Title: Os04g0359100 (OSJNBa0018J19.11 protein), Oryza sativa

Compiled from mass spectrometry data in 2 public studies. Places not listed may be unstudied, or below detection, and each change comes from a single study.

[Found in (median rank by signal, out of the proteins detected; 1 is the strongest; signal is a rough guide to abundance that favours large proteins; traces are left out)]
• shoot (Oryza sativa with Rhizoctonia solani): #2000 of 4300 (1 study)
• shoot: #2200 of 4300 (1 study)

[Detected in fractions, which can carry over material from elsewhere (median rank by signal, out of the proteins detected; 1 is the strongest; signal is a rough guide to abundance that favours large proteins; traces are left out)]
• etiolated seedling, plasma membrane: #260 of 1500 (1 study)
• leaf, plasma membrane: #470 of 2000 (1 study)
• shoot, extracellular vesicles: #920 of 3900 (1 study)